## Cysteine desulfurase (ZMO0859) in Zymomonas mobilis

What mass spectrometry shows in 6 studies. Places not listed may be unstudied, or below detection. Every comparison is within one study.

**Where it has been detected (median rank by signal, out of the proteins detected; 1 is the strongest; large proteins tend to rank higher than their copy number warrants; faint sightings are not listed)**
- cultured cells	rank 900 of 1600 (5 studies, 800 to 1000)

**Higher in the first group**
- Zymomonas mobilis ZM4 cultures grown anaerobically | 100% hydrolysate vs minimal medium | 1.8x (n=3)

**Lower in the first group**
- Zymomonas mobilis ZM4 cells grown in minimal medium with glucose vs Zymomonas mobilis ZM4 cells grown in rich medium with glucose | minimal vs rich medium, anaerobic, stationary phase | 1.9x (n=3)